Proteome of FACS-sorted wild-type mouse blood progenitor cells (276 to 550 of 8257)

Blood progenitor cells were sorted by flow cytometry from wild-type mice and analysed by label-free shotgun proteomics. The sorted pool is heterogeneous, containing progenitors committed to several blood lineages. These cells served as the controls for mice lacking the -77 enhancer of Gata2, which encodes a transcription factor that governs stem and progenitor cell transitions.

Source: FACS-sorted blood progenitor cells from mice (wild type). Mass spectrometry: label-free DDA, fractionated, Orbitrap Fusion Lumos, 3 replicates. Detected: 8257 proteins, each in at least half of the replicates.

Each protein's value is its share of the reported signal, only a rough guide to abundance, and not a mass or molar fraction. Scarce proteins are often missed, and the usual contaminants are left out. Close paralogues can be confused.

rank	gene	name	abundance (%)
276	Akr1b1	Aldo-keto reductase family 1 member B1	0.081
277	Rpl15	Large ribosomal subunit protein eL15	0.08
278	Pnp	Purine nucleoside phosphorylase	0.08
279	Ddb1	DNA damage-binding protein 1	0.08
280	Rps5	Small ribosomal subunit protein uS7	0.08
281	Psmd1	26S proteasome non-ATPase regulatory subunit 1	0.079
282	Supt16h	FACT complex subunit SPT16	0.079
283	Rpl9	Large ribosomal subunit protein uL6	0.078
284	Eif2s3x	Eukaryotic translation initiation factor 2 subunit 3, X-linked	0.078
285	Eif3c	Eukaryotic translation initiation factor 3 subunit C	0.077
286	Elavl1	ELAV-like protein 1	0.077
287	Rps15a	Small ribosomal subunit protein uS8	0.076
288	Rpl35a	Large ribosomal subunit protein eL33	0.076
289	Vcl	Vinculin	0.075
290	Hnrnpd	Heterogeneous nuclear ribonucleoprotein D0	0.075
291	Eftud2	116 kDa U5 small nuclear ribonucleoprotein component	0.075
292	Caprin1	Caprin-1	0.075
293	Nop56	Nucleolar protein 56	0.075
294	Txn	Thioredoxin	0.075
295	Sf3b1	Splicing factor 3B subunit 1	0.075
296	Uqcrc2	Cytochrome b-c1 complex subunit 2, mitochondrial	0.075
297	Srm	Spermidine synthase	0.074
298	Taldo1	Transaldolase	0.074
299	Psma1	Proteasome subunit alpha type-1	0.074
300	Rpl29	Large ribosomal subunit protein eL29	0.074
301	Rps23	Small ribosomal subunit protein uS12	0.074
302	Ide	Insulin-degrading enzyme	0.074
303	Arpc1b	Actin-related protein 2/3 complex subunit 1B	0.072
304	Rpl31	Large ribosomal subunit protein eL31	0.072
305	Rars1	Arginine--tRNA ligase, cytoplasmic	0.072
306	Smc4	Structural maintenance of chromosomes protein 4	0.072
307	Upf1	Regulator of nonsense transcripts 1	0.071
308	Rpl24	Large ribosomal subunit protein eL24	0.071
309	Tardbp	TAR DNA-binding protein 43	0.071
310	Igf2bp1	Insulin-like growth factor 2 mRNA-binding protein 1	0.07
311	Gspt1	Eukaryotic peptide chain release factor GTP-binding subunit ERF3A	0.07
312	Psmd2	26S proteasome non-ATPase regulatory subunit 2	0.07
313	Ywhaq	14-3-3 protein theta	0.069
314	Actr2	Actin-related protein 2	0.069
315	Rpl13a	Large ribosomal subunit protein uL13	0.068
316	Lig1	DNA ligase 1	0.068
317	Eif3b	Eukaryotic translation initiation factor 3 subunit B	0.068
318	Capzb	F-actin-capping protein subunit beta	0.068
319	Nsun2	RNA cytosine C(5)-methyltransferase NSUN2	0.067
320	Hba	Hemoglobin subunit alpha	0.067
321	Ddx1	ATP-dependent RNA helicase DDX1	0.067
322	Pfas	Phosphoribosylformylglycinamidine synthase	0.067
323	Rpl27a	Large ribosomal subunit protein uL15	0.066
324	Fermt3	Fermitin family homolog 3	0.066
325	Cand1	Cullin-associated NEDD8-dissociated protein 1	0.065
326	Dhx15	ATP-dependent RNA helicase DHX15	0.065
327	Pcbp2	Poly(rC)-binding protein 2	0.065
328	Vdac2	Non-selective voltage-gated ion channel VDAC2	0.065
329	Igf2bp3	Insulin-like growth factor 2 mRNA-binding protein 3	0.065
330	Mdh1	Malate dehydrogenase, cytoplasmic	0.065
331	Hnrnpr	Heterogeneous nuclear ribonucleoprotein Q	0.064
332	Rpl32	Large ribosomal subunit protein eL32	0.064
333	Smarca5	SWI/SNF-related matrix-associated actin-dependent regulator of chromatin subfamily A member 5	0.064
334	Smc3	Structural maintenance of chromosomes protein 3	0.064
335	Psma6	Proteasome subunit alpha type-6	0.064
336	Ppp1ca	Serine/threonine-protein phosphatase PP1-alpha catalytic subunit	0.064
337	Smc1a	Structural maintenance of chromosomes protein 1A	0.064
338	Psmd11	26S proteasome non-ATPase regulatory subunit 11	0.064
339	Rangap1	Ran GTPase-activating protein 1	0.064
340	Psma5	Proteasome subunit alpha type-5	0.064
341	Uqcrc1	Cytochrome b-c1 complex subunit 1, mitochondrial	0.064
342	Abce1	ATP-binding cassette sub-family E member 1	0.063
343	Copa	Coatomer subunit alpha	0.063
344	Iars1	Isoleucine--tRNA ligase, cytoplasmic	0.063
345	Rac2	Ras-related C3 botulinum toxin substrate 2	0.063
346	Hdlbp	Vigilin	0.063
347	Raly	RNA-binding protein Raly	0.063
348	Srrm2	Serine/arginine repetitive matrix protein 2	0.063
349	Prdx5	Peroxiredoxin-5, mitochondrial	0.063
350	Rps26	Small ribosomal subunit protein eS26	0.062
351	Ptges3	Prostaglandin E synthase 3	0.062
352	Gcn1	Stalled ribosome sensor GCN1	0.062
353	Cycs	Cytochrome c, somatic	0.062
354	Umps	Uridine 5'-monophosphate synthase	0.062
355	Ganab	Neutral alpha-glucosidase AB	0.062
356	Sf3a1	Splicing factor 3A subunit 1	0.061
357	Arpc2	Actin-related protein 2/3 complex subunit 2	0.061
358	Csde1	Cold shock domain-containing protein E1	0.061
359	Eef1b	Elongation factor 1-beta	0.061
360	Ranbp1	Ran-specific GTPase-activating protein	0.061
361	Trap1	Heat shock protein 75 kDa, mitochondrial	0.061
362	Glud1	Glutamate dehydrogenase 1, mitochondrial	0.06
363	Smc2	Structural maintenance of chromosomes protein 2	0.06
364	Eif4a3	Eukaryotic initiation factor 4A-III	0.06
365	Eif2s1	Eukaryotic translation initiation factor 2 subunit 1	0.06
366	Rsl1d1	Ribosomal L1 domain-containing protein 1	0.06
367	Tpt1	Translationally-controlled tumor protein	0.06
368	Eif3d	Eukaryotic translation initiation factor 3 subunit D	0.06
369	Capza1	F-actin-capping protein subunit alpha-1	0.059
370	Fh	Fumarate hydratase, mitochondrial	0.059
371	Rpl37a	Large ribosomal subunit protein eL43	0.059
372	Rps27l	Small ribosomal subunit protein eS27-like	0.059
373	Hspe1	10 kDa heat shock protein, mitochondrial	0.059
374	Tmpo	Lamina-associated polypeptide 2, isoforms alpha/zeta	0.058
375	Hdgf	Hepatoma-derived growth factor	0.058
376	Rps28	Small ribosomal subunit protein eS28	0.058
377	Rpn2	Dolichyl-diphosphooligosaccharide--protein glycosyltransferase subunit 2	0.058
378	Srsf3	Serine/arginine-rich splicing factor 3	0.058
379	Srsf1	Serine/arginine-rich splicing factor 1	0.058
380	Nup210	Nuclear pore membrane glycoprotein 210	0.058
381	Psmc2	26S proteasome regulatory subunit 7	0.057
382	Eif3l	Eukaryotic translation initiation factor 3 subunit L	0.057
383	Rbmxl1	RNA binding motif protein, X-linked-like-1	0.057
384	Eif4b	Eukaryotic translation initiation factor 4B	0.057
385	Immt	MICOS complex subunit Mic60	0.057
386	Atp1a1	Sodium/potassium-transporting ATPase subunit alpha-1	0.057
387	Nolc1	Nucleolar and coiled-body phosphoprotein 1	0.056
388	Dstn	Destrin	0.056
389	Qars1	Glutamine--tRNA ligase	0.056
390	Lars1	Leucine--tRNA ligase, cytoplasmic	0.056
391	U2af2	Splicing factor U2AF 65 kDa subunit	0.056
392	Cse1l	Exportin-2	0.056
393	Psma7	Proteasome subunit alpha type-7	0.055
394	Hadha	Trifunctional enzyme subunit alpha, mitochondrial	0.055
395	Dut	Deoxyuridine 5'-triphosphate nucleotidohydrolase	0.055
396	Prep	Prolyl endopeptidase	0.054
397	Etf1	Eukaryotic peptide chain release factor subunit 1	0.054
398	G6pdx	Glucose-6-phosphate 1-dehydrogenase X	0.054
399	Serpinb1a	Leukocyte elastase inhibitor A	0.054
400	Pak2	Serine/threonine-protein kinase PAK 2	0.054
401	Sf3b2	Splicing factor 3B subunit 2	0.054
402	Atp5po	ATP synthase peripheral stalk subunit OSCP, mitochondrial	0.054
403	Copg1	Coatomer subunit gamma-1	0.054
404	Anxa6	Annexin	0.053
405	Eif3i	Eukaryotic translation initiation factor 3 subunit I	0.053
406	Slc25a3	Solute carrier family 25 member 3	0.053
407	Fubp1	Far upstream element-binding protein 1	0.053
408	Gnai2	Guanine nucleotide-binding protein G(i) subunit alpha-2	0.053
409	Plcg2	1-phosphatidylinositol 4,5-bisphosphate phosphodiesterase gamma-2	0.053
410	Eif5b	Eukaryotic translation initiation factor 5B	0.053
411	Twf2	Twinfilin-2	0.053
412	Ilf3	Interleukin enhancer-binding factor 3	0.053
413	Rtcb	RNA-splicing ligase RtcB homolog	0.053
414	Baz1b	Tyrosine-protein kinase BAZ1B	0.053
415	Ogdh	2-oxoglutarate dehydrogenase complex component E1	0.053
416	Rpl35	Large ribosomal subunit protein uL29	0.052
417	Rps6ka1	Ribosomal protein S6 kinase	0.052
418	Cstdc4	Cystatin domain containing 4	0.052
419	Psmc5	26S proteasome regulatory subunit 8	0.052
420	Glrx3	Glutaredoxin-3	0.052
421	Strap	Serine-threonine kinase receptor-associated protein	0.052
422	Smchd1	Structural maintenance of chromosomes flexible hinge domain-containing protein 1	0.052
423	Atp2a2	Sarcoplasmic/endoplasmic reticulum calcium ATPase 2	0.052
424	Psmc3	26S proteasome regulatory subunit 6A	0.051
425	Septin9	Septin-9	0.051
426	Hnrnpul2	Heterogeneous nuclear ribonucleoprotein U-like protein 2	0.051
427	S100a8	Protein S100-A8	0.051
428	Nop58	Nucleolar protein 58	0.051
429	Pebp1	Phosphatidylethanolamine-binding protein 1	0.051
430	Anxa3	Annexin A3	0.051
431	St13	Hsc70-interacting protein	0.05
432	H2az1/H2az2	Histone H2A.Z	0.05
433	Top1	DNA topoisomerase 1	0.05
434	Fus	RNA-binding protein FUS	0.05
435	Metap2	Methionine aminopeptidase 2	0.05
436	Mat2a	S-adenosylmethionine synthase isoform type-2	0.05
437	Aldh18a1	Delta-1-pyrroline-5-carboxylate synthase	0.05
438	Gars1	Glycine--tRNA ligase	0.05
439	Dek	Protein DEK	0.05
440	Dnaja1	DnaJ homolog subfamily A member 1	0.049
441	Prrc2c	Protein PRRC2C	0.049
442	Pabpc4	Polyadenylate-binding protein	0.049
443	Cbx3	Chromobox protein homolog 3	0.049
444	Tcof1	Treacle protein	0.049
445	Thrap3	Thyroid hormone receptor-associated protein 3	0.049
446	Fen1	Flap endonuclease 1	0.049
447	Atp5f1c	ATP synthase F(1) complex subunit gamma, mitochondrial	0.048
448	Eif2s2	Eukaryotic translation initiation factor 2 subunit 2	0.048
449	Aars1	Alanine--tRNA ligase, cytoplasmic	0.048
450	Xpo1	Exportin-1	0.048
451	Txnl1	Thioredoxin-like protein 1	0.048
452	Rpl22	Large ribosomal subunit protein eL22	0.048
453	Mapre1	Microtubule-associated protein RP/EB family member 1	0.048
454	F13a1	Coagulation factor XIII A chain	0.048
455	Hsd17b10	3-hydroxyacyl-CoA dehydrogenase type-2	0.048
456	Snrpd3	Small nuclear ribonucleoprotein Sm D3	0.048
457	Idh3a	Isocitrate dehydrogenase [NAD] subunit alpha, mitochondrial	0.047
458	Psmc4	26S proteasome regulatory subunit 6B	0.047
459	Rnh1	Ribonuclease inhibitor	0.047
460	Ppib	Peptidyl-prolyl cis-trans isomerase B	0.047
461	Eif5	Eukaryotic translation initiation factor 5	0.047
462	Gsr	Glutathione reductase, mitochondrial	0.047
463	Septin7	Septin	0.047
464	Acin1	Apoptotic chromatin condensation inducer in the nucleus	0.047
465	Ppa1	Inorganic pyrophosphatase	0.046
466	Puf60	Poly(U)-binding-splicing factor PUF60	0.046
467	Ssrp1	FACT complex subunit SSRP1	0.046
468	Psmc1	26S proteasome regulatory subunit 4	0.046
469	Prps1	Ribose-phosphate pyrophosphokinase 1	0.046
470	Copb1	Coatomer subunit beta	0.046
471	Pds5a	Sister chromatid cohesion protein PDS5 homolog A	0.046
472	Gtf2i	General transcription factor II-I	0.046
473	Ywhab	14-3-3 protein beta/alpha	0.046
474	Arcn1	Coatomer subunit delta	0.046
475	Lrrc59	Leucine-rich repeat-containing protein 59	0.046
476	Aldh9a1	4-trimethylaminobutyraldehyde dehydrogenase	0.046
477	Psmd12	26S proteasome non-ATPase regulatory subunit 12	0.045
478	Cdc37	Hsp90 co-chaperone Cdc37	0.045
479	Uhrf1	E3 ubiquitin-protein ligase UHRF1	0.045
480	Etfa	Electron transfer flavoprotein subunit alpha, mitochondrial	0.045
481	Cotl1	Coactosin-like protein	0.045
482	Cdk1	Cyclin-dependent kinase 1	0.045
483	Cnbp	CCHC-type zinc finger nucleic acid binding protein	0.045
484	Eif3h	Eukaryotic translation initiation factor 3 subunit H	0.045
485	Rpa1	Replication protein A 70 kDa DNA-binding subunit	0.045
486	Uba2	SUMO-activating enzyme subunit 2	0.044
487	Tpp2	Tripeptidyl-peptidase 2	0.044
488	Rbbp4	Histone-binding protein RBBP4	0.044
489	Ola1	Obg-like ATPase 1	0.044
490	Arf1/Arf3	ADP-ribosylation factor 1	0.044
491	Psmc6	26S proteasome regulatory subunit 10B	0.044
492	Ywhah	14-3-3 protein eta	0.044
493	Ak2	Adenylate kinase 2, mitochondrial	0.044
494	Mta2	Metastasis-associated protein MTA2	0.044
495	Pdcd11	Protein RRP5 homolog	0.043
496	Nsfl1c	NSFL1 cofactor p47	0.043
497	Pdcd6ip	Programmed cell death 6-interacting protein	0.043
498	Ap1b1	AP-1 complex subunit beta-1	0.043
499	Hcfc1	Host cell factor 1	0.043
500	Khdrbs1	KH domain-containing, RNA-binding, signal transduction-associated protein 1	0.043
501	Sub1	Activated RNA polymerase II transcriptional coactivator p15	0.043
502	Uggt1	UDP-glucose:glycoprotein glucosyltransferase 1	0.043
503	Snrpd1	Small nuclear ribonucleoprotein Sm D1	0.043
504	Usp5	Ubiquitin carboxyl-terminal hydrolase 5	0.042
505	Blmh	Bleomycin hydrolase	0.042
506	Macf1	Microtubule-actin cross-linking factor 1, isoforms 1/2/3/4	0.042
507	Luc7l2	Putative RNA-binding protein Luc7-like 2	0.042
508	Iqgap2	Ras GTPase-activating-like protein IQGAP2	0.042
509	Psma4	Proteasome subunit alpha type-4	0.042
510	Hbbt1	Beta-globin	0.042
511	Ecpas	Proteasome adapter and scaffold protein ECM29	0.042
512	Banf1	Barrier-to-autointegration factor	0.042
513	Copb2	Coatomer subunit beta'	0.042
514	Arpc3	Actin-related protein 2/3 complex subunit 3	0.041
515	Naa15	N-alpha-acetyltransferase 15, NatA auxiliary subunit	0.041
516	Ahsa1	Activator of 90 kDa heat shock protein ATPase homolog 1	0.041
517	Rpl36	Large ribosomal subunit protein eL36	0.041
518	Vapa	Vesicle-associated membrane protein-associated protein A	0.041
519	Adh5	Alcohol dehydrogenase class-3	0.041
520	Fabp5	Fatty acid-binding protein 5	0.041
521	Pitrm1	Presequence protease, mitochondrial	0.04
522	Nup155	Nuclear pore complex protein Nup155	0.04
523	Kif15	Kinesin-like protein KIF15	0.04
524	Cdc5l	Cell division cycle 5-like protein	0.04
525	Eif3m	Eukaryotic translation initiation factor 3 subunit M	0.04
526	Capza2	F-actin-capping protein subunit alpha-2	0.04
527	Acat1	Acetyl-CoA acetyltransferase, mitochondrial	0.04
528	Arhgef2	Rho guanine nucleotide exchange factor 2	0.04
529	Ddx19a	ATP-dependent RNA helicase DDX19A	0.04
530	Eif4h	Eukaryotic translation initiation factor 4H	0.04
531	Top2b	DNA topoisomerase 2-beta	0.04
532	Vps35	Vacuolar protein sorting-associated protein 35	0.04
533	Hp1bp3	Heterochromatin protein 1-binding protein 3	0.04
534	Rpl21	Large ribosomal subunit protein eL21	0.04
535	Farsb	Phenylalanine--tRNA ligase beta subunit	0.039
536	Shmt1	Serine hydroxymethyltransferase, cytosolic	0.039
537	Msh6	DNA mismatch repair protein Msh6	0.039
538	Hint1	Adenosine 5'-monophosphoramidase HINT1	0.039
539	Rps13	Small ribosomal subunit protein uS15	0.039
540	Irf2bp2	Interferon regulatory factor 2-binding protein 2	0.039
541	Eif3g	Eukaryotic translation initiation factor 3 subunit G	0.039
542	Apex1	DNA repair nuclease/redox regulator APEX1	0.039
543	Kpna2	Importin subunit alpha-1	0.039
544	Pnn	Pinin	0.039
545	Tars1	Threonine--tRNA ligase 1, cytoplasmic	0.039
546	Rbm39	RNA-binding protein 39	0.039
547	Eif3e	Eukaryotic translation initiation factor 3 subunit E	0.039
548	Hprt1	Hypoxanthine-guanine phosphoribosyltransferase	0.039
549	Yars	Tyrosine--tRNA ligase	0.039
550	Dpp3	Dipeptidyl peptidase 3	0.039